# Q8N7G1, Purine nucleoside phosphorylase in Homo sapiens

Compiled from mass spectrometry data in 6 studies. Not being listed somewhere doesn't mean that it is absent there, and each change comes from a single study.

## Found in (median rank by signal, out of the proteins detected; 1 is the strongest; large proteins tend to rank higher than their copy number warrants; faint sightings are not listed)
  T2 cells [no. 300 of 4700 (1 study)]
  coronary artery smooth muscle cells [no. 810 of 3600 (2 studies, 770 to 850)]
  liver microtissues [no. 720 of 1300 (1 study)]
  craniopharyngioma [no. 1600 of 5300 (1 study)]
  hTERT-BJ-5ta fibroblasts [no. 1400 of 2300 (1 study)]